Ectoine

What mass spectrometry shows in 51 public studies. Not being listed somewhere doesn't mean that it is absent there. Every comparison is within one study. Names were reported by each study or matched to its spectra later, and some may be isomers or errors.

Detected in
• blood plasma (Homo sapiens) — 10 studies
• feces (Homo sapiens) — 5 studies
• feces (Mus musculus) — 5 studies
• urine (Homo sapiens) — 4 studies
• cecal contents (Mus musculus) — 4 studies
• blood plasma (Mus musculus) — 4 studies
• blood serum (Homo sapiens) — 3 studies
• blood serum (Mus musculus) — 3 studies
• feces (microbial community with Homo sapiens) — 3 studies
• feces (microbial community with Mus musculus) — 2 studies
• seawater (microbial community) — 2 studies
• head (Drosophila melanogaster) — 1 study
• cultured cells (Eggerthella lenta) — 1 study
• cultured cells (Fragilariopsis cylindrus) — 1 study
• cultured cells (Fusobacterium nucleatum) — 1 study
• latex (Hevea brasiliensis) — 1 study
• blood serum (Homo sapiens with Plasmodium falciparum) — 1 study
• thyroid (Homo sapiens) — 1 study
• esophagus (Homo sapiens) — 1 study
• IMR-90 cells (Homo sapiens) — 1 study
• feces (Mus musculus with Bacteroides acidifaciens) — 1 study
• feces (Mus musculus with Clostridia) — 1 study
• feces (Mus musculus with Escherichia coli) — 1 study
• cecal contents (Mus musculus with Clostridioides difficile) — 1 study
• blood plasma (Mus musculus with Plasmodium chabaudi) — 1 study
• duodenum (Mus musculus) — 1 study
• cecum (Mus musculus with Escherichia coli) — 1 study
• cecum (Mus musculus) — 1 study
• cecal contents (Mus musculus with Eggerthella lenta) — 1 study
• large intestine contents (Mus musculus) — 1 study
• large intestine contents (Mus musculus with Eggerthella lenta) — 1 study
• small intestine contents (Mus musculus) — 1 study
• small intestine contents (Mus musculus with Eggerthella lenta) — 1 study
• stomach contents (Mus musculus) — 1 study
• proximal small intestine contents (Mus musculus) — 1 study
• mid small intestine contents (Mus musculus) — 1 study
• distal small intestine contents (Mus musculus) — 1 study
• colon contents (Mus musculus) — 1 study
• portal vein plasma (Mus musculus) — 1 study
• cultured cells (Navicula pelliculosa) — 1 study
• cultured cells (Navicula perminuta) — 1 study
• cultured cells (Nitzschia lecointei) — 1 study
• adrenal gland (Rattus norvegicus) — 1 study
• colon (Rattus norvegicus) — 1 study
• small intestine (Rattus norvegicus) — 1 study
• blood plasma (Rattus norvegicus) — 1 study
• cultured cells (Trypanosoma brucei brucei) — 1 study
• cultured cells (Veillonella parvula) — 1 study
• small intestine contents (microbial community with Mus musculus) — 1 study
• cecal contents (microbial community with Mus musculus) — 1 study
• open ocean seawater (microbial community) — 1 study
• sea ice (microbial community) — 1 study
• surface seawater (microbial community) — 1 study
• deep chlorophyll maximum (microbial community) — 1 study
• oceanic water column (microbial community) — 1 study

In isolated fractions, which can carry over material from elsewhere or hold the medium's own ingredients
• HT-29 cells, culture medium (Homo sapiens) — 1 study
• Caco-2 cells, culture medium (Homo sapiens) — 1 study
• cultured cells, culture medium (Veillonella parvula) — 1 study
• surface seawater, particulate matter (microbial community) — 1 study

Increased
• Crohn disease vs non-IBD controls [serum of adult people]: 2.4× (n=20)
• specific pathogen free microbiota vs germ-free [feces of adult male C57BL/6 mice]: 18× (n=6)

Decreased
• low-dose glucagon vs placebo, both at 71 h of infusion [blood plasma of healthy adults with overweight or obesity]: 1.8× (n=10)
• ozone vs air exposure, both on normal drinking water [serum of adult male C57BL/6J mice]: 1.5× (n=8)
• 8% hypoxia for 2 days vs normoxia [serum of mice]: 2× (n=8)
• amoxicillin vs vehicle [luminal contents of the cecum of C57BL/6 mice]: 2.2× (n=6)
• amoxicillin vs vehicle [luminal contents of the colon of C57BL/6 mice]: 2.4× (n=5)
• Bacteroides acidifaciens colonization vs germ-free [feces of germ-free C57BL/6 mice]: 17× (n=4)
• Clostridia consortium colonization vs germ-free [feces of germ-free C57BL/6 mice]: 7× (n=4)
• Escherichia coli colonization vs germ-free [feces of germ-free C57BL/6 mice]: 17× (n=3)
• exclusive enteral nutrition diet vs omnivore diet [stool of healthy adult volunteers]: 14× (n=10)
• 8 Gy irradiation vs not irradiated, both after saline infusion [stool of mice]: 1.9× (n=4)
• age 2 months vs birth [feces of infants and young children]: 2.8× (n=40)
• 3 °C and salinity 21 vs 0 °C and salinity 35 [particulate matter from incubated surface seawater microbial community, western Antarctic Peninsula]: 3.3× (n=3)

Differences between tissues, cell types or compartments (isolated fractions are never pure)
• deep chlorophyll maximum vs surface [suspended particulate matter from the North Pacific Subtropical Gyre collected on 0.2 um filters]: 2.2× higher (n=33)
• 175 m vs deep chlorophyll maximum [suspended particulate matter from the North Pacific Subtropical Gyre collected on 0.2 um filters]: 2.5× lower (n=33)